SAUSA300_0664 Uncharacterized protein in Staphylococcus aureus

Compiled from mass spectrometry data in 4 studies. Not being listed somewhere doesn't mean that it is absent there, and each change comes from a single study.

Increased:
16 h vs 3 h of growth [cells of Staphylococcus aureus USA300 LAC grown in TSB]: 1.9x (n=4)
16 h vs 3 h of growth [secreted proteins from Staphylococcus aureus USA300 LAC cultures grown in TSB]: 2.2x (n=4)

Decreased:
6 µM L15 (5 h) vs DMSO [Staphylococcus aureus USA300 Lac (JE2) cells]: 5.8x (n=4)
growth on bovine serum vs growth on BHI [Staphylococcus aureus JE2 (MRSA) cultures grown on agar]: 1.6x (n=5)
growth in milk vs growth on BHI [Staphylococcus aureus JE2 (MRSA) cultures grown on agar]: 8.7x (n=5)
growth in milk vs growth on bovine serum [Staphylococcus aureus JE2 (MRSA) cultures grown on agar]: 5.2x (n=5)

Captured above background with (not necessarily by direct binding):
PL11 probe enrichment vs DMSO [probe-labelled proteins enriched from live Staphylococcus aureus USA300 TnpdxS cells]: quantified only in PL11 (n=3)